# Cationic metabolites in human MDA-MB-231 triple-negative breast cancer cells treated with DMSO vehicle

MDA-MB-231 is a widely used human triple-negative breast cancer cell line, one that lacks estrogen and progesterone receptors and HER2. These cells received only the DMSO vehicle for 72 hours, as the control arm of a study of the PDE7A inhibitor BRL-50481. After a mannitol wash, the cells were extracted with methanol, and positively charged small metabolites were measured by capillary electrophoresis coupled to time-of-flight mass spectrometry.

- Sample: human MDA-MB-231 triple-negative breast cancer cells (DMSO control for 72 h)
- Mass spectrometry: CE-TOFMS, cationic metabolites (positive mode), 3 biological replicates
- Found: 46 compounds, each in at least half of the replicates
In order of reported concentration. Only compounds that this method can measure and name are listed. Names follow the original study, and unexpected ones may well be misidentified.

1. Glutamic acid
2. Glycine
3. Proline
4. Alanine
5. Glutathione
6. Threonine
7. Glutamine
8. Valine
9. Leucine
10. Isoleucine
11. Adenosine
12. Choline
13. Tyrosine
14. Phenylalanine
15. Lysine
16. beta-Alanine
17. Aspartic acid
18. Histidine
19. Serine
20. Methionine
21. Creatine
22. Glutathione disulfide
23. Citrulline
24. Guanosine
25. GABA
26. Tryptophan
27. Ornithine
28. Hypoxanthine
29. Inosine
30. Betaine
31. Asparagine
32. Uridine
33. Guanine
34. Hydroxyproline
35. Cytidine
36. Putrescine
37. S-Adenosylmethionine
38. Spermidine
39. Spermine
40. Sarcosine
41. Cysteine
42. Creatinine
43. Homoserine
44. Carnosine
45. Arginine
46. Dimethylglycine | detected in 2 of 3

Free amino acids dominate the top of the list, led by glutamate, glycine, proline and alanine. Reduced glutathione, the main intracellular thiol antioxidant, ranks just behind them and far above its oxidized disulfide form.